# Chondroitin sulfate proteoglycan 4 (CSPG4), Homo sapiens (entries 1 to 280 of 560)

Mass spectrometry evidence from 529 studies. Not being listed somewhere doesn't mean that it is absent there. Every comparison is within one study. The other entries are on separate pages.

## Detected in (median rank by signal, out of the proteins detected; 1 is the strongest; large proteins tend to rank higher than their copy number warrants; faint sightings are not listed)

- UPMM2 cells [#45 of 3000 (1 study)]
- nucleus pulposus [#54 of 830 (1 study)]
- HFFF2 cells (Homo sapiens with Human betaherpesvirus 5) [#160 of 6800 (1 study)]
- iris [#100 of 2800 (1 study)]
- NP/inner annulus fibrosus [#64 of 990 (1 study)]
- bone marrow stromal stem cells [#140 of 3700 (1 study)]
- HFF-1 cells (Homo sapiens with Human betaherpesvirus 5) [#170 of 5100 (1 study)]
- 451Lu cells [#150 of 4000 (1 study)]
- KYSE-270 cells [#240 of 8300 (1 study)]
- HFFF2 cells [#220 of 6700 (1 study)]
- inner annulus fibrosus [#89 of 970 (1 study)]
- UPMM3 cells [#180 of 3200 (1 study)]
- 1321N1 cells [#380 of 11000 (1 study)]
- cartilage [#94 of 620 (1 study)]
- MDA-MB-435 cells [#170 of 2000 (1 study)]
- TIG-3 cells [#320 of 6700 (1 study)]
- outer annulus fibrosus [#160 of 1500 (1 study)]
- BJ-5ta cells [#320 of 6400 (1 study)]
- 1BR3-hTERT cells [#350 of 7400 (1 study)]
- HLE-B3 cells [#290 of 4600 (1 study)]
- HFFF-TERT fibroblasts (Homo sapiens with Human betaherpesvirus 5) [#370 of 7000 (2 studies, 260 to 490)]
- midbrain organoids [#360 of 6300 (1 study)]
- HFE145 cells [#220 of 2400 (1 study)]
- neuroblastoma cells [#130 of 800 (1 study)]
- fibroblasts (Homo sapiens with human cytomegalovirus) [#400 of 6600 (1 study)]
- lentoid bodies [#500 of 8700 (1 study)]
- dental pulp stem cells [#370 of 4400 (1 study)]
- HFFF-TERT fibroblasts (Homo sapiens with Vaccinia virus) [#480 of 6900 (2 studies, 310 to 660)]
- fibroblasts (Homo sapiens with Murine respirovirus) [#500 of 7300 (1 study)]
- fibroblasts (Homo sapiens with Human betaherpesvirus 5) [#490 of 6900 (1 study)]
- synovial membrane [#500 of 7000 (1 study)]
- thoracic aorta [#510 of 6800 (1 study)]
- LN-229 cells [#330 of 2900 (1 study)]
- mesangial cells [#520 of 6800 (1 study)]
- Tig120 fibroblasts [#370 of 3500 (1 study)]
- SK-MEL-28 cells [#530 of 7000 (2 studies, 530 to 540)]
- infrarenal aorta [#310 of 2300 (1 study)]
- HFFF-TERT fibroblasts (Homo sapiens with human cytomegalovirus) [#500 of 5800 (1 study)]
- MRC-5 cells (Homo sapiens with Simian adenovirus Y25 with Severe acute respiratory syndrome coronavirus 2) [#500 of 5900 (1 study)]
- HFFF-TERT fibroblasts [#560 of 6900 (2 studies, 290 to 840)]
- choroid plexus organoids [#570 of 6300 (1 study)]
- IMR-90 cells [#630 of 7500 (1 study)]
- D283 Med cells [#720 of 9600 (1 study)]
- osteoblasts [#630 of 7100 (1 study)]
- urine [#240 of 990 (12 studies, middle half 190 to 290)]
- gingival fibroblasts (Homo sapiens with Human alphaherpesvirus 1) [#540 of 5200 (1 study)]
- amniotic fluid [#310 of 1700 (2 studies, 280 to 340)]
- DKFZ-BT66 cells [#620 of 5700 (1 study)]
- A375 cells [#620 of 5600 (16 studies, middle half 310 to 1100)]
- astrocytes [#520 of 4000 (2 studies, 350 to 690)]
- HCA2 fibroblasts [#360 of 2000 (1 study)]
- HFF cells infected with parasites (Toxoplasma gondii with Homo sapiens) [#520 of 4000 (1 study)]
- colon submucosa/wall [#460 of 3000 (1 study)]
- GSC456 glioblastoma stem cells [#690 of 7000 (1 study)]
- melanoma [#740 of 7300 (3 studies, 330 to 2700)]
- WM-266-4 cells [#430 of 2500 (1 study)]
- MRC-5 cells [#530 of 3500 (3 studies, 510 to 1500)]
- foreskin fibroblasts [#650 of 4900 (2 studies, 120 to 1200)]
- muscle-tendon tissue [#510 of 3000 (1 study)]
- giant cell tumor of bone cells [#790 of 7000 (1 study)]
- hCMEC/D3 cells [#770 of 5500 (2 studies, 370 to 1200)]
- astrocytes (Homo sapiens with Human immunodeficiency virus 1 with Severe acute respiratory syndrome coronavirus 2) [#790 of 5600 (1 study)]
- articular cartilage [#670 of 3800 (2 studies, 260 to 1100)]
- LX-2 cells [#940 of 7300 (2 studies, 850 to 1000)]
- CHP-212 cells [#480 of 1900 (1 study)]
- cultured adipocytes [#850 of 6000 (1 study)]
- melanoma tumor [#590 of 2700 (1 study)]
- astrocytes (Homo sapiens with Severe acute respiratory syndrome coronavirus 2) [#850 of 5600 (1 study)]
- BJ fibroblasts [#570 of 2500 (1 study)]
- AC16 cells (Homo sapiens with Severe acute respiratory syndrome coronavirus 2) [#760 of 4400 (1 study)]
- A1847 cells [#760 of 4400 (1 study)]
- patient-derived glioblastoma cells [#740 of 4100 (1 study)]
- MD55A3 cells [#1000 of 7700 (1 study)]
- aortic smooth muscle cells [#860 of 5300 (1 study)]
- subcutaneous adipose tissue [#670 of 3100 (4 studies, 490 to 1300)]
- glioblastoma cells [#740 of 3600 (5 studies, 330 to 1900)]
- A375R cells [#920 of 5600 (1 study)]
- carotid artery [#570 of 2200 (1 study)]
- Hs 578T cells [#930 of 5600 (2 studies, 120 to 1700)]
- bone marrow stromal cells [#670 of 2800 (2 studies, 240 to 1100)]
- synovial fibroblasts [#820 of 4100 (2 studies, 100 to 1500)]
- iPSC-derived myoblasts [#980 of 5700 (1 study)]
- gingival epithelial cells [#440 of 1100 (1 study)]
- carotid atherosclerotic plaque [#720 of 3000 (2 studies, 140 to 1300)]
- cardiac fibroblasts [#840 of 3900 (1 study)]
- fibroblasts [#1000 of 5700 (6 studies, 480 to 1700)]
- osteosarcoma cells [#1100 of 7100 (1 study)]
- HPNE cells [#960 of 4900 (1 study)]
- visceral adipose tissue [#660 of 2400 (2 studies, 540 to 790)]
- occipital artery [#900 of 4200 (1 study)]
- MEL202 R625G-DEG cells [#1300 of 7900 (1 study)]
- iPSC-derived cardioids [#1000 of 4600 (1 study)]
- hTERT RPE-1 cells [#1300 of 7100 (3 studies, 380 to 1500)]
- skull bone marrow [#1000 of 4300 (1 study)]
- femoral artery [#930 of 3600 (1 study)]
- HFF-1 cells [#1100 of 4700 (4 studies, 150 to 1400)]
- C-28/I2 cells [#990 of 3800 (1 study)]
- bone marrow mesenchymal stromal cells [#1100 of 4800 (2 studies, 630 to 1600)]
- pancreatic neuroendocrine neoplasm [#1400 of 7000 (1 study)]
- HFE cells [#670 of 1700 (1 study)]
- tumor pericytes [#1300 of 5600 (1 study)]
- SCC-25 cells [#970 of 3300 (1 study)]
- temporal artery [#1100 of 4200 (1 study)]
- RH36 cells [#1100 of 4300 (1 study)]
- glomeruli [#1000 of 3400 (2 studies, 460 to 1600)]
- blood plasma [#480 of 710 (2 studies, 340 to 620)]
- HFF-1 cells (Homo sapiens with Monkeypox virus) [#990 of 3000 (1 study)]
- colon [#1200 of 4600 (4 studies, 750 to 3000)]
- DKFZ-BT40 cells [#1400 of 5600 (1 study)]
- BT-549 cells [#1300 of 5400 (2 studies, 510 to 2200)]
- adipose-derived stem cells [#1000 of 3100 (1 study)]
- iPSC-derived cardiomyocytes [#1500 of 6500 (3 studies, 1200 to 6600)]
- hTERT-BJ-5ta fibroblasts [#880 of 2300 (1 study)]
- ERα-CALUX cells [#1300 of 4700 (1 study)]
- skin fibroblasts [#1200 of 4100 (9 studies, middle half 630 to 1600)]
- intestine [#960 of 2600 (1 study)]
- pleura [#1400 of 5500 (1 study)]
- HMC3 cells [#1700 of 8100 (2 studies, 560 to 2900)]
- dermal fibroblasts [#1400 of 5300 (10 studies, middle half 450 to 2000)]
- SCC13 cells [#1300 of 4400 (1 study)]
- paraganglioma [#1200 of 3500 (1 study)]
- NB1 cells [#1800 of 8300 (2 studies, 230 to 3400)]
- olfactory neuroepithelial cells [#1100 of 2900 (1 study)]
- vertebra bone marrow [#1500 of 5400 (1 study)]
- AC16 cells [#1700 of 6500 (2 studies, 1300 to 2000)]
- brown adipocytes [#1100 of 3100 (1 study)]
- keratinocytes [#1300 of 4000 (2 studies, 1100 to 1500)]
- kidney cortex [#1600 of 6200 (1 study)]
- intervertebral disc [#780 of 1400 (1 study)]
- cerebrospinal fluid [#740 of 1200 (7 studies, 500 to 920)]
- amnion [#980 of 2100 (1 study)]
- meningioma [#990 of 2100 (1 study)]
- iPSC-derived astrocytes [#1800 of 6900 (3 studies, 620 to 2000)]
- U-87 MG cells [#1900 of 7400 (3 studies, 1700 to 4000)]
- myotubes [#1500 of 4800 (1 study)]
- urinary bladder [#1500 of 4600 (1 study)]
- aortic valve [#1400 of 3800 (1 study)]
- bronchial epithelial cells [#1600 of 5500 (1 study)]
- skull [#1400 of 4200 (2 studies, 850 to 2000)]
- glomerulus [#970 of 1900 (3 studies, 680 to 1500)]
- diffuse intrinsic pontine glioma cells [#1200 of 2600 (1 study)]
- heart left ventricle [#1900 of 6800 (2 studies, 1400 to 2300)]
- iPSC-derived macrophages [#2200 of 9100 (1 study)]
- medulloblastoma tumor [#2100 of 8300 (1 study)]
- pelvis [#1800 of 5400 (1 study)]
- head and neck squamous cell carcinoma tumor [#2300 of 9200 (1 study)]
- epidermis [#1200 of 2600 (1 study)]
- skeletal muscle [#1700 of 5100 (1 study)]
- coronary artery smooth muscle cells [#1500 of 3600 (2 studies, 1300 to 1600)]
- skeletal muscle fibers [#1400 of 3200 (1 study)]
- skin [#1500 of 3700 (7 studies, 190 to 2400)]
- articular chondrocytes [#2100 of 7200 (1 study)]
- stem cell-derived cardiomyocyte aggregates [#1600 of 4000 (1 study)]
- myocardium [#1300 of 2800 (1 study)]
- sonicate fluid [#1300 of 2700 (1 study)]
- brain [#1900 of 5700 (2 studies, 1700 to 2100)]
- bone marrow mesenchymal stem cells [#1800 of 5500 (2 studies, 930 to 2800)]
- iPSC-derived endothelial cells [#2100 of 6700 (1 study)]
- left atrium [#1900 of 5300 (1 study)]
- tumor [#2000 of 6200 (1 study)]
- adipocytes [#1600 of 3700 (2 studies, 1200 to 2000)]
- lung [#2100 of 5800 (5 studies, 790 to 3800)]
- Ishikawa cells [#2300 of 6800 (1 study)]
- SK-N-BE(2) cells [#2100 of 6000 (1 study)]
- HGEK-16 gingival keratinocytes (Homo sapiens with Aggregatibacter aphrophilus with Aggregatibacter actinomycetemcomitans) [#1600 of 3300 (1 study)]
- microglia [#2400 of 7200 (1 study)]
- placental villi (Homo sapiens with Zika virus) [#1600 of 3200 (1 study)]
- cartilage chondrocytes [#1600 of 3100 (1 study)]
- left ventricle [#2100 of 5600 (4 studies, 1900 to 2700)]
- OV231 cells [#2400 of 7200 (1 study)]
- skin tumor [#2300 of 6500 (1 study)]
- right atrium [#2100 of 5200 (2 studies, 2000 to 2200)]
- HMEC-1 cells [#1700 of 3300 (1 study)]
- mitral valve [#1600 of 3000 (1 study)]
- WI-38 cells [#1500 of 2500 (1 study)]
- craniopharyngioma [#1700 of 3600 (1 study)]
- vertebra [#2200 of 5700 (1 study)]
- substantia nigra [#2100 of 5200 (1 study)]
- esophagus [#2300 of 5800 (3 studies, 460 to 4200)]
- HGEK-16 gingival keratinocytes [#1700 of 3100 (1 study)]
- kidney tubulointerstitium [#2500 of 6800 (1 study)]
- placental villi [#1700 of 3200 (1 study)]
- colorectal tumor [#2400 of 6100 (3 studies, 390 to 4800)]
- high-grade glioma [#1500 of 2300 (1 study)]
- breast cell lines [#1500 of 2300 (1 study)]
- prefrontal cortex [#2800 of 8500 (1 study)]
- interventricular septum [#2200 of 5400 (1 study)]
- glioblastoma tumor [#1700 of 3100 (1 study)]
- bronchial epithelial cells (Homo sapiens with Severe acute respiratory syndrome-related coronavirus) [#2200 of 5400 (1 study)]
- U2OS cells [#2400 of 6000 (14 studies, middle half 1400 to 3300)]
- frontal cortex [#2000 of 4100 (1 study)]
- breast [#2400 of 5900 (3 studies, 1400 to 2500)]
- nasal mucosa [#2000 of 4000 (1 study)]
- SW1990 cells [#2700 of 7000 (1 study)]
- bronchial epithelial cells (Homo sapiens with Severe acute respiratory syndrome coronavirus 2) [#2300 of 5400 (1 study)]
- valve interstitial cells [#2800 of 7600 (1 study)]
- medulloblastoma [#2800 of 7700 (2 studies, 2100 to 3600)]
- MDA-MB-231 cells [#2400 of 5400 (14 studies, middle half 1200 to 3400)]
- meninges [#1700 of 2800 (2 studies, 1400 to 2100)]
- kidney tubular epithelial cells [#3100 of 9200 (1 study)]
- left ventricle myocardium [#1700 of 2800 (1 study)]
- MO3.13 cells [#1900 of 3100 (1 study)]
- bone marrow mesenchymal progenitor cells [#2000 of 3500 (1 study)]
- kidney tubules [#2400 of 5000 (1 study)]
- breast tumor [#2300 of 4900 (3 studies, 1700 to 3200)]
- OVCAR-8 cells [#2700 of 6300 (2 studies, 1800 to 3600)]
- MelJuSo cells [#2400 of 5000 (2 studies, 600 to 4200)]
- kidney organoids [#2000 of 3400 (1 study)]
- 3D bone model [#2000 of 3300 (1 study)]
- organotypic epidermis [#2800 of 6700 (1 study)]
- colon mucosa [#2200 of 4200 (3 studies, 96 to 2500)]
- RPE1 cells [#2100 of 3800 (2 studies, 2000 to 2200)]
- pancreatic cancer cells [#2200 of 4000 (1 study)]
- SUM159PT cells [#2700 of 6000 (4 studies, 1900 to 4000)]
- HGEK-16 gingival keratinocytes (Homo sapiens with Aggregatibacter aphrophilus) [#2100 of 3300 (1 study)]
- HGEK-16 gingival keratinocytes (Homo sapiens with Aggregatibacter actinomycetemcomitans) [#2100 of 3300 (1 study)]
- cancer-associated fibroblasts [#3000 of 6700 (2 studies, 1000 to 4900)]
- HCT116 cells [#3000 of 6700 (12 studies, middle half 2400 to 3400)]
- oral squamous cell carcinoma [#2500 of 4600 (1 study)]
- adrenal gland [#3100 of 6900 (2 studies, 1800 to 4300)]
- HaCaT cells (Homo sapiens with Human alphaherpesvirus 1) [#3100 of 6600 (1 study)]
- iPSC-derived astrocytes (Homo sapiens with JC polyomavirus) [#3300 of 7600 (1 study)]
- Huh7 cells [#3200 of 7200 (3 studies, 2000 to 5000)]
- LS180 cells [#4000 of 11000 (1 study)]
- lung tumor [#2900 of 5700 (2 studies, 2000 to 3700)]
- LGG275 astrocytoma cells [#2800 of 5300 (1 study)]
- white matter [#3200 of 6900 (1 study)]
- pancreatic tumor [#3500 of 8200 (2 studies, 3100 to 4000)]
- bile duct [#2600 of 4600 (1 study)]
- HaCaT cells [#3200 of 6600 (1 study)]
- NCI-H1650 cells [#2300 of 3300 (1 study)]
- metastatic pancreatic ductal adenocarcinoma tumor [#3300 of 7000 (1 study)]
- heart [#2600 of 4300 (2 studies, 2400 to 2800)]
- cardiac organoids [#2900 of 5200 (2 studies, 2600 to 3200)]
- cardiac microtissue [#2300 of 3300 (1 study)]
- HT-29 cells [#3700 of 8300 (4 studies, 2800 to 4000)]
- Panc 10.05 cells [#3000 of 5500 (1 study)]
- kidney [#3300 of 6400 (1 study)]
- hepatic stellate cells [#3300 of 6400 (1 study)]
- QBI-293 cells [#3500 of 7000 (1 study)]
- HD-MB03 cells [#2800 of 4300 (2 studies, 2400 to 3200)]
- pancreatic islets [#3600 of 6900 (1 study)]
- cerebral organoids [#3800 of 7700 (2 studies, 3400 to 4200)]
- iPSC-derived cardiac cells [#3700 of 6800 (1 study)]
- Burkitt lymphoma tumor [#3100 of 4900 (1 study)]
- MM1 cells [#3400 of 5900 (1 study)]
- HEK293T cells [#3600 of 6300 (6 studies, 2400 to 5400)]
- placenta barrier model [#3800 of 7000 (1 study)]
- MCF-7 cells [#3700 of 6600 (3 studies, 3000 to 4100)]
- ovarian carcinoma [#3000 of 4400 (1 study)]
- BLM cells [#4000 of 7700 (1 study)]
- transplanted colon organoids [#3900 of 6700 (1 study)]
- K029A cells [#3900 of 6600 (1 study)]
- Merkel cell carcinoma xenograft tumor (Homo sapiens with Mus musculus) [#5100 of 11000 (1 study)]
- ovarian tumor [#4600 of 8100 (2 studies, 4300 to 4900)]
- liver sinusoidal endothelial cells [#4200 of 6800 (1 study)]
- colon organoids [#4400 of 7500 (1 study)]
- MDA-MB-468 cells [#5300 of 11000 (1 study)]
- jejunal mucosa [#4300 of 6400 (1 study)]
- N/TERT-1 keratinocytes [#4500 of 6900 (1 study)]
- cancer cell lines [#4700 of 7300 (1 study)]
- SK-MEL-2 cells [#4500 of 6600 (1 study)]
- OVCAR-3 cells [#5200 of 8700 (2 studies, 4900 to 5500)]
- HEK293 cells [#5300 of 8900 (5 studies, 3200 to 6200)]
- colon goblet cells [#4600 of 6800 (1 study)]
- retinal pigment epithelium [#4900 of 7100 (1 study)]
- induced pluripotent stem cells [#5600 of 8500 (2 studies, 4500 to 6600)]
- embryoid bodies [#6400 of 9500 (1 study)]

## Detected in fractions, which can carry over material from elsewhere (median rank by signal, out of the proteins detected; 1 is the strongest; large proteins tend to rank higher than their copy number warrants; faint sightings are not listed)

- HF-TERT fibroblasts, cell surface (Homo sapiens with human cytomegalovirus) [#1 of 1700 (1 study)]
- HFFF-TERT fibroblasts, cell surface [#2 of 1900 (2 studies, 2 to 3)]
- PANC-1 cells, cell surface [#14 of 1400 (1 study)]
- Capan-2 cells, culture medium [#12 of 560 (1 study)]
- blood vessel organoids, secretome [#12 of 510 (1 study)]
- iPSC-derived astrocytes, extracellular vesicles (Homo sapiens with JC polyomavirus) [#36 of 3600 (1 study)]
- endometrial stromal cells, culture medium [#15 of 620 (1 study)]
- keratinocytes, culture medium [#30 of 1200 (1 study)]
- iPSC-derived astrocytes, extracellular vesicles [#57 of 3600 (1 study)]
- N/TERT keratinocytes, cell surface [#55 of 2800 (1 study)]
- COLO 205 cells, culture medium [#52 of 2200 (1 study)]
- COLO 205 cells, extracellular vesicles [#51 of 2100 (1 study)]